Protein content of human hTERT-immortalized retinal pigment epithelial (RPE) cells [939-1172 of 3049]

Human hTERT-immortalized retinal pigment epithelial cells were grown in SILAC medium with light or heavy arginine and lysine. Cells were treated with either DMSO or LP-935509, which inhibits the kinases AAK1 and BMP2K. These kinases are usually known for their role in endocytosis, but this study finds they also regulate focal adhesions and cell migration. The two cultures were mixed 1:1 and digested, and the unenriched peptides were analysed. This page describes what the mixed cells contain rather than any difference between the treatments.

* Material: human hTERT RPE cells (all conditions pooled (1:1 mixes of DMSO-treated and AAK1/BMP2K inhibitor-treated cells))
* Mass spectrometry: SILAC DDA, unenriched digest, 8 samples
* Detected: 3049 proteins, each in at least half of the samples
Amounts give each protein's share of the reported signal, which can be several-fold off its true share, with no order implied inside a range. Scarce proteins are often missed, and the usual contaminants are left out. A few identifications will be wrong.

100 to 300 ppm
* ATP5PD
* DNM2
* EIF1AX
* GRHPR
* MEX3D
* NOLC1
* NRP1
* OGDH
* PAFAH1B3
* PFDN5
* PPP1CB
* RALY
* RPL37A
* RPL39P5
* SCP2
* SEC24C
* SMC2
* SNRPF
* TRA2B
* TSN

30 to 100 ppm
* ABCF2
* ACIN1
* ACTL6A
* ADAR
* ADSL
* AIMP1
* AIMP2
* AKR7A2
* ALDH7A1
* AP1M1
* AP2A2
* AP3B1
* APEH
* ARF6
* ARHGAP18
* ARL6IP1
* ATAD3A
* ATOX1
* ATP1B3
* ATP6V1E1
* BAG2
* BCAP31
* BCCIP
* BCLAF1
* BID
* BLVRA
* BOLA2
* BRIX1
* CARHSP1
* CAT
* CBR3
* CD151
* CD2AP
* CFL2
* CHD4
* CHMP4B
* CHORDC1
* CKAP5
* COPS3
* COPS6
* COX6B1
* CPNE1
* CSNK2B
* CTBP2
* DAZAP1
* DIAPH1
* DKC1
* DNAJB1
* DYNLRB1
* EEA1
* EEF1E1
* EIF3J
* EIF4A2
* EIF4E
* ELOVL1
* EPB41L2
* EPHA2
* ERLIN2
* FAH
* FAM120A
* FARSA
* GIPC1
* GLOD4
* GLRX
* GMFB
* GNB2
* GNG12
* GNS
* GPS1
* GRSF1
* GSN
* GSPT2
* GTF2I
* GTPBP4
* H1-5
* HAT1
* HDAC2
* HEXB
* HGS
* HSBP1
* HSD17B4
* IGFBP7
* IQGAP3
* ITGAV
* ITGB5
* JPT2
* KIF11
* KIFBP
* KTN1
* LAMB1
* LAP3
* LGALS3
* LMAN1
* LMAN2
* LONP1
* LRRC47
* LUC7L2
* LUC7L3
* LYPLA2
* MAGOHB
* MBNL1
* MCTS1
* METAP2
* MMP14
* MRPL12
* MSH2
* MTCH2
* MTHFD2
* MYDGF
* MYLK
* MYPN
* NAPA
* NCAPG
* NCAPH
* NCKAP1
* NEDD8
* NOMO2
* NOP56
* NPLOC4
* NSF
* NT5C2
* NUCB1
* NUP155
* NUP205
* NUP62
* OXCT1
* PALLD
* PAPSS1
* PARVA
* PAWR
* PDAP1
* PDCD6
* PDHB
* PDLIM4
* PDXK
* PFDN2
* PFDN6
* PGM2
* PGM3
* PIN1
* PLOD1
* PMPCA
* PNMA2
* POLR2H
* PPA2
* PPP1R18
* PPP1R7
* PPP2R2A
* PRKAR2A
* PSMB7
* PTPA
* PTPN11
* RAB10
* RAB1B
* RBM12
* RCC1
* RCN2
* RDX
* RIC8A
* RO60
* RPA1
* RPL22L1
* SAFB
* SARNP
* SBDS
* SDCBP
* SEC24D
* SEMA7A
* SF3B4
* SF3B6
* SGTA
* SH3BGRL
* SKIC8
* SLC25A24
* SMARCC1
* SMC3
* SNRPA1
* SNRPG
* SNU13
* SNX3
* SRP14
* SRP54
* SRRM1
* SRRT
* SRSF7
* SRSF9
* SSR4
* STAT1
* STOML2
* TAX1BP3
* TBCB
* THY1
* TIAL1
* TMED10
* TNS3
* TOMM40
* TOP2A
* TPP2
* TRMT112
* TSNAX
* TXNDC12
* TXNDC17
* TYMS
* UBA6
* UBE2M
* UBE2V1
* UBR4
* UFM1
* VAPA
* VBP1
* VDAC3
* VPS4B
* XPOT
* XRN2